== Acetolactate synthase, small subunit (ilvN) in Pseudomonas putida ==

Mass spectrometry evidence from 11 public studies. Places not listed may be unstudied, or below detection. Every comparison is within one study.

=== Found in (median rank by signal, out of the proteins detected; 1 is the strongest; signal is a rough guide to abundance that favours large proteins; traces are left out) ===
cultured cells; #310 of 1900 (11 studies, middle half 260 to 410)

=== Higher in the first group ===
Pseudomonas putida KT2440 strain HGL0640 cultured in M9 glucose medium | isoprenol vs no isoprenol | 2.5-fold (n=3)
Pseudomonas putida KT2440 wild-type strain cultures | glucose with acetate vs glucose alone | 1.6-fold (n=3)

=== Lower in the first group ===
cells of engineered Pseudomonas putida KT2440 strains | evolved strain LSM1 vs parental strain JE3692, both in high sugar mixture medium | 1.8-fold (n=4)
Pseudomonas putida KT2440 engineered strain 2595 | 48 h vs 8 h in deepwell plates | 1.7-fold (n=3)
Pseudomonas putida KT2440 isoprenol-producing CRISPRi strains | CRISPRi of PP_0812, PP_1769 vs control strain | 1.7-fold (n=3)
Pseudomonas putida KT2440 isoprenol-producing CRISPRi strains | CRISPRi of PP_0812, PP_4189 vs control strain | 1.9-fold (n=3)
Pseudomonas putida KT2440 isoprenol-producing CRISPRi strains | CRISPRi of PP_0813, PP_0814, PP_1769 vs control strain | 2.2-fold (n=3)